# Polyadenylate-binding protein-interacting protein 2 (Paip2), Rattus norvegicus

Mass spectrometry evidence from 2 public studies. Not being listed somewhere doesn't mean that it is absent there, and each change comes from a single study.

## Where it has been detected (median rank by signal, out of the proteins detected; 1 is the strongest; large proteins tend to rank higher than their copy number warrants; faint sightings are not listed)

testis  no. 2200 of 5600 (1 study)
bone marrow mesenchymal stromal cells  no. 5000 of 7300 (1 study)

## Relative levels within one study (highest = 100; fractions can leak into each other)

testis 100, lung 28, kidney 28

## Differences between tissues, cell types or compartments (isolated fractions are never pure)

Rattus norvegicus; testis vs kidney: 3.8-fold higher (n=4)